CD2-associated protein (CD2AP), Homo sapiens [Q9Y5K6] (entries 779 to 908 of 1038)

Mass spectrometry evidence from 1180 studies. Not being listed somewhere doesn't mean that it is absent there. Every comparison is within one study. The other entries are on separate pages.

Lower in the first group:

* FBL knockdown vs scrambled control, 48 h, in cultured human cells: 1.3-fold (n=3)
* FBL knockdown vs scrambled control, 96 h, in cultured human cells: 1.5-fold (n=3)
* 30 days of differentiation vs undifferentiated stem cells, in human neocortex-derived neuroepithelial stem cell cultures: 2.6-fold (n=3)
* 60 days of differentiation vs undifferentiated stem cells, in human neocortex-derived neuroepithelial stem cell cultures: 3.4-fold (n=3)
* 90 days of differentiation vs undifferentiated stem cells, in human neocortex-derived neuroepithelial stem cell cultures: 2.1-fold (n=3)
* 120 days of differentiation vs undifferentiated stem cells, in human neocortex-derived neuroepithelial stem cell cultures: 1.9-fold (n=2)
* rosiglitazone vs solvent control, in adipocytes differentiated in culture from stromal vascular fraction cells of human subcutaneous adipose tissue: 1.5-fold (n=7)
* embryoid bodies vs iPSCs, in embryoid bodies differentiated from human hi12 iPSCs vs human hi12 induced pluripotent stem cells: 1.9-fold (n=3)
* gefitinib-resistant HCC827/GR vs parental HCC827, in human HCC827 lung adenocarcinoma cells: 1.8-fold (n=3)
* MG132 vs DMSO in cysteine-free medium, in human HEK293T cells: 1.8-fold (n=4)
* testosterone, follistatin and myokine cocktail combined vs untreated, in human embryonic stem cell-derived skeletal muscle myotubes (GENEA016 line) differentiated in culture: 1.5-fold (n=3)
* follistatin vs untreated, in human embryonic stem cell-derived skeletal muscle myotubes (GENEA016 line) differentiated in culture: 2-fold (n=3)
* Ngn2-induced neurons (18 days) vs hiPSCs, in human hiPSC-derived Ngn2-induced neurons vs human hiPSCs: 18-fold (n=2)
* day 4 vs day 0 of neuronal differentiation, in H9 human embryonic stem cells differentiating into induced neurons by NGN2 induction: 1.6-fold (n=2)
* day 6 vs day 0 of neuronal differentiation, in H9 human embryonic stem cells differentiating into induced neurons by NGN2 induction: 2.5-fold (n=2)
* day 8 vs day 0 of neuronal differentiation, in H9 human embryonic stem cells differentiating into induced neurons by NGN2 induction: 3.1-fold (n=2)
* day 10 vs day 0 of neuronal differentiation, in H9 human embryonic stem cells differentiating into induced neurons by NGN2 induction: 3.7-fold (n=2)
* day 12 vs day 0 of neuronal differentiation, in H9 human embryonic stem cells differentiating into induced neurons by NGN2 induction: 4.2-fold (n=2)
* 9 days of differentiation vs undifferentiated iPSCs, in human iPSC-derived NGN2-induced glial-free excitatory neurons (igNeurons) differentiated from iPSCs: 5.6-fold (n=3)
* day 40 neurons vs undifferentiated iPSCs, in human iPSC-derived NGN2-induced glial-free excitatory neurons (igNeurons) differentiated from iPSCs: 6.1-fold (n=3)
* day 7 of neuronal induction vs undifferentiated iPSCs, in human iPSC-derived cells carrying doxycycline-inducible NGN2, cultured feeder-free: 7.2-fold (n=3)
* day 14 of neuronal induction vs undifferentiated iPSCs, in human iPSC-derived cells carrying doxycycline-inducible NGN2, cultured feeder-free: 15-fold (n=3)
* lesional psoriasis skin vs healthy control skin, in laser-microdissected inner epidermis (excluding stratum corneum) of human skin biopsies: 1.6-fold (n=8)
* day 60 vs day 5 of maturation, wild type, in human iPSC-derived cardiomyocytes: 9.5-fold (n=3)
* day 3 of neuronal differentiation vs undifferentiated iPSCs, in human KOLF2.1J iPSCs differentiated into neurons in culture: 1.6-fold (n=5)
* day 7 of neuronal differentiation vs undifferentiated iPSCs, in human KOLF2.1J iPSCs differentiated into neurons in culture: 3.1-fold (n=5)
* day 10 of neuronal differentiation vs undifferentiated iPSCs, in human KOLF2.1J iPSCs differentiated into neurons in culture: 2.3-fold (n=5)
* day 14 of neuronal differentiation vs undifferentiated iPSCs, in human KOLF2.1J iPSCs differentiated into neurons in culture: 2.8-fold (n=5); this study has 2 more such comparisons
* day 3 vs day 0 of doxycycline-induced NGN3 differentiation, in human NGN3-inducible iPSC-derived neurons (NGN3m line) differentiated in culture: 2.8-fold (n=3)
* day 5 vs day 0 of doxycycline-induced NGN3 differentiation, in human NGN3-inducible iPSC-derived neurons (NGN3m line) differentiated in culture: 6-fold (n=3)
* day 5 vs day 3 of doxycycline-induced NGN3 differentiation, in human NGN3-inducible iPSC-derived neurons (NGN3m line) differentiated in culture: 2.2-fold (n=3)
* day 7 of differentiation vs day 0 iPSCs, in human Ff-I01 iPSCs differentiated into hepatocyte-like cells in 2D culture: 1.9-fold (n=3)
* day 9 of differentiation vs day 0 iPSCs, in human Ff-I01 iPSCs differentiated into hepatocyte-like cells in 2D culture: 1.6-fold (n=3)
* day 11 of differentiation vs day 0 iPSCs, in human Ff-I01 iPSCs differentiated into hepatocyte-like cells in 2D culture: 1.5-fold (n=3)
* day 13 of differentiation vs day 0 iPSCs, in human Ff-I01 iPSCs differentiated into hepatocyte-like cells in 2D culture: 1.4-fold (n=3)
* day 17 of differentiation vs day 0 iPSCs, in human Ff-I01 iPSCs differentiated into hepatocyte-like cells in 2D culture: 1.8-fold (n=2)
* chronic BRAF-inhibitor resistant vs parental, both DMSO-treated, in human K029A melanoma cells: 2.1-fold (n=3)
* imatinib-resistant ImR vs parental K562, both drug-free, in human K562 chronic myeloid leukemia cells and their imatinib-resistant derivative ImR: 1.4-fold (n=4)
* day 34 vs day 22 of differentiation, in kidney organoids differentiated from human induced pluripotent stem cells: 1.7-fold (n=3)
* differentiation day 2 (48 h) vs proliferating myoblasts (day -1), in immortalized human KM155C25 skeletal muscle satellite cells: 1.3-fold (n=3)
* differentiation day 3 (72 h) vs proliferating myoblasts (day -1), in immortalized human KM155C25 skeletal muscle satellite cells: 1.5-fold (n=3)
* differentiation day 4 (96 h) vs proliferating myoblasts (day -1), in immortalized human KM155C25 skeletal muscle satellite cells: 1.5-fold (n=3)
* day 15 of differentiation vs day 0, wild type, in human LUHMES cells differentiated towards neurons in culture: 2.7-fold (n=3)
* squamous cell carcinoma vs adenocarcinoma, in early-stage non-small cell lung cancer tumours: 1.5-fold (n=32)
* squamous cell carcinoma vs adenocarcinoma, in primary non-small cell lung tumours from patients: 2.1-fold (n=24)
* 100 nM crenolanib vs DMSO control, in extracellular vesicles secreted by human MOLM-14 acute myeloid leukemia cells: 2.5-fold (n=3)
* 10 nM crenolanib plus 50 nM HPI-1 vs DMSO control, in extracellular vesicles secreted by human MOLM-14 acute myeloid leukemia cells: 2-fold (n=3)
* day 10 vs day 1 of differentiation, without IGF1, in primary human myotubes differentiated in culture from skeletal muscle myoblasts in serum-free medium: 1.9-fold (n=4)
* day 10 vs day 1 of differentiation, with IGF1, in primary human myotubes differentiated in culture from skeletal muscle myoblasts in serum-free medium: 2.1-fold (n=4)
* day 21 neural stem cells vs day 0 iPSCs, in 3D neural stem cell spheroids derived from human SBAD2 iPSCs by neural induction vs human SBAD2 induced pluripotent stem cells: quantified only in hiPSC D0 (n=5)
* 5 uM brequinar (24 h) vs DMSO, in human PaTu-8902 pancreatic cancer cells: 1.3-fold (n=3)
* 500 nM brequinar (7 days) vs DMSO, in human PaTu-8902 pancreatic cancer cells: 1.9-fold (n=3)
* 5 uM brequinar (7 days) vs DMSO, in human PaTu-8902 pancreatic cancer cells: 1.5-fold (n=3)
* day 8 vs day 0 of neuronal induction, 2D culture, in human ReNcell neural stem cells differentiated into neurons: 1.4-fold (n=2)
* day 18 vs day 0 of neuronal induction, 2D culture, in human ReNcell neural stem cells differentiated into neurons: 1.6-fold (n=2)
* day 8 vs day 0 of neuronal induction, 3D culture, in human ReNcell neural stem cells differentiated into neurons: 1.7-fold (n=2)
* day 18 vs day 0 of neuronal induction, 3D culture, in human ReNcell neural stem cells differentiated into neurons: 2.3-fold (n=2)
* FLCN knockout vs FLCN wild-type, in human RPTEC/TERT1 renal proximal tubular epithelial cells: 1.7-fold (n=3)
* rosiglitazone vs DMSO (8 days), in in vitro differentiated human SGBS adipocytes: 1.5-fold (n=3)
* 7 days after wounding vs 1 day after wounding, in full-thickness skin biopsies from leg wounds of healthy older adults: 1.4-fold (n=14)
* 4 days vs 0 min of differentiation, in human pluripotent stem cells differentiating into cerebral organoids: 1.4-fold (n=4)
* 8 days vs 0 min of differentiation, in human pluripotent stem cells differentiating into cerebral organoids: 1.8-fold (n=4)
* Sertoli cell only syndrome vs obstructive azoospermia with normal spermatogenesis, in formalin-fixed paraffin-embedded testis biopsies from men with azoospermia: 3.1-fold (n=9)
* Semliki Forest virus infection vs mock, in human THP-1 cells: 1.5-fold (n=4)
* TA shRNA knockdown vs no knockdown, both with doxycycline for 9 days, in human WaGa Merkel cell carcinoma cells: 1.6-fold (n=3)

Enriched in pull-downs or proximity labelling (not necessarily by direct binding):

* TurboID-KCNK3 pull-down vs YFP or empty-vector control, in streptavidin pull-downs of biotinylated proteins from human cells expressing TurboID constructs: 4.4-fold (n=4)
* biotin labeling vs no biotin, both after bafilomycin A1 pretreatment, in streptavidin pull-downs from human cells expressing miniTurbo-OPTN-GFP: 62-fold (n=4)
* FLAG-TurboID-UPF1 vs FLAG-TurboID alone, in SMG7 knockout cells with SMG5 knockdown, in streptavidin pull-downs of biotinylated proteins from human Flp-In T-REx 293 cells expressing FLAG-TurboID constructs: 2.4-fold (n=3)
* TurboID-PARP7 pull-down vs parental cells without TurboID, in streptavidin pull-downs of biotinylated proteins from human HAP1 cells: quantified only in TurboID-PARP7 (n=3)
* anti-PDZD8 immunoprecipitation vs no-antibody control, in immunoprecipitates from DSP-crosslinked human HCT116 cells: 5-fold (n=3)
* anti-Protrudin immunoprecipitation vs no-antibody control, in immunoprecipitates from DSP-crosslinked human HCT116 cells: 2.9-fold (n=3)
* FLAG-KBP1 pull-down vs empty vector, in anti-FLAG pull-downs from human HCT116 cells: 15-fold (n=7)
* CBL-70Z pull-down vs empty vector, in Myc-trap pull-downs from human HEK293 cells overexpressing Myc-tagged protein: quantified only in CBL-70Z (n=3)
* PLPBP co-immunoprecipitation vs control IgG, in co-immunoprecipitations from human HEK293 cells: quantified only in PLPBP IP (n=4)
* AXL-BirA-HA pull-down vs BirA-HA alone, both not stimulated, in BioID streptavidin pull-downs from human HEK293 cells: 16-fold (n=3)
* AXL-BirA-HA pull-down vs BirA-HA alone, both stimulated with GAS6, in BioID streptavidin pull-downs from human HEK293 cells: quantified only in AXL bait GAS6 (n=3)
* RNPS1 C-terminal deletion-TurboID vs NLS-TurboID control, in streptavidin pull-downs of biotinylated proteins from human HEK293 Flp-In T-REx cells expressing FLAG-TurboID constructs: quantified only in RNPS1 DelC (n=4)
* RNPS1 RRM-TurboID vs NLS-TurboID control, in streptavidin pull-downs of biotinylated proteins from human HEK293 Flp-In T-REx cells expressing FLAG-TurboID constructs: quantified only in RNPS1 RRM (n=4)
* TurboID-CFTR WT pull-down vs non-transfected cells, in streptavidin pull-downs of biotinylated proteins from human HEK293 cells: quantified only in TurboID-CFTR WT (n=4)
* TurboID-TTC5 pull-down vs untagged cells, both DMSO, in streptavidin pull-downs of biotinylated proteins from human Flp-In T-REx HEK293 cells: 2.1-fold (n=2)
* TurboID-SCAPER pull-down vs untagged cells, both with combretastatin A4, in streptavidin pull-downs of biotinylated proteins from human Flp-In T-REx HEK293 cells: 5.6-fold (n=2)
* BioID2-RPA1 pull-down vs parental cells without bait, untreated, in streptavidin pull-downs of biotinylated proteins from human HEK293 Flp-In T-REx cells: quantified only in RPA1 untreated (n=3)
* BioID2-RPA3 pull-down vs parental cells without bait, untreated, in streptavidin pull-downs of biotinylated proteins from human HEK293 Flp-In T-REx cells: quantified only in RPA3 untreated (n=3)
* HA-miniTurboID-DPP9 S730A pull-down vs cells without bait, both with thapsigargin, in streptavidin pull-downs of biotinylated proteins from human HEK293 DPP9 knockout Flp-In T-REx cells: 28-fold (n=2)
* BirA*-LSD1 pull-down vs BirA*-NLS, in streptavidin pull-downs from human HEK293T cells transiently expressing BirA* fusion proteins: 2.9-fold (n=3)
* HDAC1-BirA* pull-down vs BirA*-NLS, in streptavidin pull-downs from human HEK293T cells transiently expressing BirA* fusion proteins: 4-fold (n=3)
* BirA*-CoREST1 pull-down vs BirA*-NLS, in streptavidin pull-downs from human HEK293T cells transiently expressing BirA* fusion proteins: 2.5-fold (n=3)
* Myc-BirA*-PARP-7 proximity labeling vs GFP-PARP-7 control, in NeutrAvidin pull-downs of biotinylated proteins from human HEK293T cells overexpressing PARP-7 fusion proteins: quantified only in BirA*-PARP-7 (n=2)
* GFP-TRIB2 pull-down vs GFP alone, in anti-GFP pull-downs from human HEK293T cells transiently expressing GFP-fusion proteins: 3.2-fold (n=3)
* TurboID-FOXQ1 pull-down vs TurboID alone, in streptavidin pull-downs from human HEK293T cells expressing TurboID, treated with biotin: 4.9-fold (n=4)
* APEX2-SEC13 vs APEX2 alone, in parental cells, in human 293T cells expressing APEX2 alone or APEX2-tagged ER exit site components: quantified only in PAR SEC13 (n=4)
* APEX2-SEC23B vs APEX2 alone, in parental cells, in human 293T cells expressing APEX2 alone or APEX2-tagged ER exit site components: quantified only in PAR SEC23B (n=4)
* APEX2-SEC13 vs APEX2 alone, in TECPR2 mutant cells, in human 293T cells expressing APEX2 alone or APEX2-tagged ER exit site components: quantified only in MUT SEC13 (n=4)
* APEX2-SEC16A vs APEX2 alone, in TECPR2 mutant cells, in human 293T cells expressing APEX2 alone or APEX2-tagged ER exit site components: quantified only in MUT SEC16A (n=4)
* APEX2-SEC24A vs APEX2 alone, in TECPR2 mutant cells, in human 293T cells expressing APEX2 alone or APEX2-tagged ER exit site components: quantified only in MUT SEC24A (n=4)
* APEX2-HspB2 with equimolar HspB3 vs APEX2-NLS control, in streptavidin pull-downs of biotinylated proteins from human HEK293T cells: 2.4-fold (n=2)
* BioID2-LRRK2 pull-down vs BioID2 tag alone, in BioID2 streptavidin pull-downs from human HEK293T cells: 2.8-fold (n=9)
* split TurboID tau repeat domain proximity labeling vs mock transfection, in streptavidin pull-downs of biotinylated proteins from human HEK293T cells: quantified only in split TurboID TauRD (n=6)
* NUDT5-3xFlag pull-down vs untagged control pull-down, in anti-FLAG pull-downs from human HEK293T cells: 3-fold (n=3, technical repeats)
* NUDT5 Y74F-3xFlag pull-down vs untagged control pull-down, in anti-FLAG pull-downs from human HEK293T cells: 3.9-fold (n=3, technical repeats)
* FLAG-KBP1 pull-down vs empty vector, in anti-FLAG pull-downs from human HKE3 cells: 39-fold (n=7)
* CCDC88A-ALK pull-down vs empty vector pull-down, in affinity purifications from immortalized normal human astrocytes: quantified only in CCDC88A-ALK (n=3)
* Kv1.3-TurboID fusion pull-down vs non-TurboID control pull-down, in streptavidin pull-downs of biotinylated proteins from human Jurkat T cells: quantified only in Kv1.3-TurboID (n=3)
* UltraID-MALT1 wild type vs UltraID-P2A-MALT1 control, in streptavidin pull-downs of biotin-labelled proteins from MALT1-knockout Jurkat cells reconstituted with UltraID constructs: quantified only in UltraID-MALT1 wt (n=3)
* AXL-BirA-HA pull-down vs BirA-HA alone, both stimulated with GAS6, in BioID streptavidin pull-downs from human LN229 glioblastoma cells: 8.1-fold (n=3)
* Tks5-BirA* pull-down vs BirA* alone pull-down, in avidin pull-downs of biotinylated proteins from human MDA-MB-231 breast cancer cells stably expressing BirA* fusions, grown on gelatin with biotin: quantified only in Tks5-BirA* (n=2)
* DeltaPX-Tks5-BirA* pull-down vs BirA* alone pull-down, in avidin pull-downs of biotinylated proteins from human MDA-MB-231 breast cancer cells stably expressing BirA* fusions, grown on gelatin with biotin: quantified only in DeltaPX-Tks5-BirA* (n=2)
* IFNAR2-TurboID vs Lyn11-GFP-TurboID, no IFN-α2, in streptavidin pull-downs of biotinylated proteins from human MRC-5/hTERT lung fibroblasts expressing TurboID fusions: 14-fold (n=3)
* IFNAR2-TurboID vs Lyn11-GFP-TurboID, both with IFN-α2 for 20 min, in streptavidin pull-downs of biotinylated proteins from human MRC-5/hTERT lung fibroblasts expressing TurboID fusions: 5.8-fold (n=3)
* IFNAR2-TurboID vs Lyn11-GFP-TurboID, both with IFN-α2 for 60 min, in streptavidin pull-downs of biotinylated proteins from human MRC-5/hTERT lung fibroblasts expressing TurboID fusions: 4.7-fold (n=3)
* FRS2-APEX2 pull-down vs FRS2-mNeonGreen no-APEX control, in serum-free medium, in streptavidin pull-downs of biotin-phenol-labeled proteins from human UW228 medulloblastoma cells expressing FRS2 fusions: 3.3-fold (n=3)

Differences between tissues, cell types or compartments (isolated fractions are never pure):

* embryonal carcinoma cells vs foreskin fibroblasts, in Homo sapiens: quantified only in EC cells (n=3)
* primary adipocytes vs stromal vascular fraction, in Homo sapiens: 1.7-fold lower (n=7)
* nucleus vs cytosol, resting cells, in Homo sapiens CD4+ T cells: 3.3-fold lower (n=3)
* membrane/organelle fraction vs cytosol, resting cells, in Homo sapiens CD4+ T cells: 2.2-fold lower (n=3)
* isolated cerebral vessels vs bulk cortical tissue, in cortical brain tissue of healthy adult humans: 2-fold higher (n=4)
* nucleus vs cytoplasm in mock-infected cells, in Homo sapiens cultured cells: 4-fold lower (n=4)
* embryonic stem cells vs foreskin fibroblasts, in Homo sapiens: quantified only in hESCs (n=3)
* fibroblasts vs embryonic stem cells, in Homo sapiens: 3-fold lower (n=3)
* fibroblastic foci vs IPF alveoli, in laser-capture microdissected formalin-fixed lung tissue from humans: 1.9-fold lower (n=12)
* fibroblasts vs iPSCs, in Homo sapiens: 1.7-fold lower (n=3)
* foreskin fibroblasts vs H9 embryonic stem cells, in Homo sapiens: 1.4-fold lower (n=3)
* foreskin fibroblasts vs HS980 embryonic stem cells, in Homo sapiens: 1.5-fold lower (n=3)
* HT-29 cells vs iPSCs, in Homo sapiens: 1.4-fold higher (n=3)
* 100,000 g pellet vs 10,000 g pellet, in extracellular vesicles from conditioned medium of human Jurkat cells: 1.7-fold higher (n=3)
* KURAMOCHI vs OVSAHO cells, in Homo sapiens: 3.1-fold lower (n=6)
* KURAMOCHI vs NIHOVCAR3 cells, in Homo sapiens: 2.3-fold lower (n=6)
* KURAMOCHI vs CAOV3 cells, in Homo sapiens: 3.8-fold lower (n=6)
* MCF-7 vs HEK293 cells, in Homo sapiens: 2.3-fold lower (n=3)
* MoVes vs small EVs, in extracellular vesicles from human MDA-MB-231 breast cancer cells: 2.2-fold lower (n=3)